## Myosin light chain 9 (MYL9) in Macaca mulatta

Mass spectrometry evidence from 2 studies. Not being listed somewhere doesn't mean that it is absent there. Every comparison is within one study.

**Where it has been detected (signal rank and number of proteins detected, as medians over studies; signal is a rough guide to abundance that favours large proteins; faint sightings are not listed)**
cecum: rank 32 of 6500 (1 study)
carotid artery: rank 28 of 4500 (1 study)
aortic arch: rank 34 of 4800 (1 study)
stomach: rank 42 of 6600 (1 study)
duodenum: rank 41 of 5900 (1 study)
ileocecum: rank 40 of 5300 (1 study)
femoral artery: rank 38 of 3500 (1 study)
femoral vein: rank 45 of 3300 (1 study)
uterus: rank 63 of 4800 (1 study)
skin of back: rank 160 of 5300 (1 study)
fallopian tube: rank 220 of 6400 (1 study)
lung: rank 240 of 6200 (1 study)
ovary: rank 210 of 4400 (1 study)
adrenal gland: rank 340 of 7100 (1 study)
thyroid gland: rank 290 of 5000 (1 study)
thymus: rank 420 of 6800 (1 study)
spleen: rank 520 of 6400 (1 study)
kidney: rank 530 of 5900 (1 study)
facial skin: rank 500 of 3400 (1 study)
supramarginal gyrus: rank 1500 of 6200 (1 study)
skeletal muscle: rank 880 of 2000 (1 study)
pituitary gland: rank 2000 of 7200 (1 study)
liver: rank 1800 of 4900 (1 study)
heart: rank 1500 of 3300 (1 study)
pancreas: rank 2200 of 5300 (1 study)
hippocampus: rank 3100 of 5800 (1 study)
frontal pole: rank 4100 of 6000 (1 study)

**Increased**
gestation day 110 vs day 85 — albumin-depleted amniotic fluid from pregnant rhesus macaques — 1.4-fold (n=7)

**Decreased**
gestation day 135 vs day 85 — albumin-depleted amniotic fluid from pregnant rhesus macaques — 1.4-fold (n=7)
gestation day 135 vs day 110 — albumin-depleted amniotic fluid from pregnant rhesus macaques — 2-fold (n=7)